## E3 ubiquitin-protein ligase LNX (LNX1), Homo sapiens

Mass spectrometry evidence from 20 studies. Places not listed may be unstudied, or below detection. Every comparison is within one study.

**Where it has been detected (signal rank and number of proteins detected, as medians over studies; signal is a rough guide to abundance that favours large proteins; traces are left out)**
- saliva: no. 510 of 1000 (1 study)
- skin: no. 1900 of 3400 (1 study)
- stratum corneum: no. 2200 of 3500 (1 study)
- esophagus: no. 4000 of 6000 (1 study)
- NALM-6 cells: no. 4900 of 8100 (1 study)
- skin organoid epidermis: no. 4800 of 7100 (1 study)
- LS1034 cells: no. 5200 of 7900 (1 study)
- TT cells: no. 5400 of 8100 (1 study)
- DLD-1 cells: no. 5700 of 8100 (2 studies, 4600 to 6700)
- MDA-MB-468 cells: no. 7100 of 11000 (1 study)
- LS180 cells: no. 7100 of 11000 (1 study)

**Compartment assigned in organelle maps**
- nucleus (UniProt gives cytoplasm): NCI-H2009 cells

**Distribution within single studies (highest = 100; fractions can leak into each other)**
- HCC70 cells 100, HCC1187 cells 84, SK-BR-3 cells 78, MCF7 cells 74, down to BT-549 cells 34
- HCC1419 cells 100, T47D cells 57, MCF7 cells 55, HCC1143 cells 35, down to SUM149PT cells 27
- SUM185PE cells 100, MDA-MB-453 cells 94, HCC2157 cells 58, HCC1937 cells 58, down to BT-549 cells 38

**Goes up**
- human MCF7 breast cancer cells; long-term estrogen-deprived (LTED) cells in their own estrogen-free medium vs parental cells in normal medium: 5.1-fold (n=3)
- human naive pluripotent stem cells differentiated in 2D culture toward trophectoderm; 2% DMSO vs N2B27 medium without DMSO: 1.7-fold
- human VCaP prostate cancer cells after 2 days in hormone-deprived medium; 1 nM R1881 for 14 h vs DMSO: 1.8-fold (n=3)
- human VCaP prostate cancer cells after 2 days in hormone-deprived medium; 1 nM R1881 for 28 h vs DMSO: 1.9-fold (n=3)

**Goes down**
- human HEK cells with inducible His-tagged AFG3L2; doxycycline-induced AFG3L2 E408Q vs uninduced (DMSO): 2.7-fold (n=5)
- human HEK cells with inducible His-tagged SPG7; doxycycline-induced SPG7 E409Q vs uninduced (DMSO): 2.3-fold (n=5)
- human SU-DHL-6 diffuse large B cell lymphoma cells; DOT1L inhibitor vs DMSO: 1.6-fold (n=4)
- human SU-DHL-6 diffuse large B cell lymphoma cells; DOT1L inhibitor plus EZH2 inhibitor vs DMSO: 2.7-fold (n=4)
- human SW1222 colorectal cancer cells; hypoxia vs normoxia, both at pH 6.4: 2.1-fold (n=3)

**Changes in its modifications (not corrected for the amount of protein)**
- T493 phosphorylation (Q8TBB1): human DLD-1 cells; 10% serum (10 min) vs untreated: 9.4-fold lower (n=4)